Equus caballus Proteasome subunit beta (PSMB8)

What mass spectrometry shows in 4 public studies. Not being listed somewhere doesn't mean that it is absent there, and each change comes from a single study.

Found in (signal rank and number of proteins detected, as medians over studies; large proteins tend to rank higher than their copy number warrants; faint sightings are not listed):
* common digital extensor tendon: #1600 of 3800 (1 study)
* deep digital flexor tendon: #1700 of 3900 (1 study)
* superficial digital flexor tendon: #1900 of 4600 (1 study)
* right atrium: #1900 of 3900 (2 studies, 1600 to 2300)
* left atrium: #1700 of 3100 (3 studies, 1600 to 2400)
* right ventricle: #2300 of 4600 (1 study)
* left ventricle: #2100 of 3600 (2 studies, 1700 to 2600)